Arabidopsis thaliana At2g45010 – PLAC8 family protein

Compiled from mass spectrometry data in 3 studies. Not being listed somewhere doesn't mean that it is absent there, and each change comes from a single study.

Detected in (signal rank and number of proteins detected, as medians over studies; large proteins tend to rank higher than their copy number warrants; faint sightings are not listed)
mature pollen  #1200 of 3700 (1 study)
whole plant  #5200 of 10000 (1 study)

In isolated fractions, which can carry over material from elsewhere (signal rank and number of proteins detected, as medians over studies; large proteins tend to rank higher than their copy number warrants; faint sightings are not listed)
cultured cells, clathrin-coated vesicles  #340 of 3400 (1 study)